**Gallus gallus Ribonuclease H2 subunit B (RNASEH2B)**

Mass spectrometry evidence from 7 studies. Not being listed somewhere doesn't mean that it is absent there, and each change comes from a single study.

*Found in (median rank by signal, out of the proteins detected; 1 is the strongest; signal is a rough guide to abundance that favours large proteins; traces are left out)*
- DT40 cells  rank 1700 of 5100 (2 studies, 1300 to 2100)
- bursa of Fabricius (Gallus gallus with Reticuloendotheliosis virus)  rank 2800 of 5600 (1 study)
- liver  rank 3000 of 5300 (1 study)
- chondrogenic micromass culture  rank 3200 of 5900 (1 study)
- midbrain  rank 4000 of 5800 (1 study)

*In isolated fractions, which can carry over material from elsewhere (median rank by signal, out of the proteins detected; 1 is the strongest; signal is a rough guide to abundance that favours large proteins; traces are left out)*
- DT40 cells, chromatin  rank 180 of 4200 (1 study)

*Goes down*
- day 15 vs day 1 of chondrogenic culture, in chondrogenic micromass cultures from chicken embryonic limb bud chondroprogenitor cells: 3.8x (n=3)
- day 6 vs day 1 of chondrogenic culture, in chondrogenic micromass cultures from chicken embryonic limb bud chondroprogenitor cells: 2.1x (n=3)

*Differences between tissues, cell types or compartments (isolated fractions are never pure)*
- migrasomes (collagen) vs cell body, in Gallus gallus embryo cells: 1.5x lower (n=3)
- migrasomes (trypsin) vs cell body, in Gallus gallus embryo cells: 1.5x lower (n=2)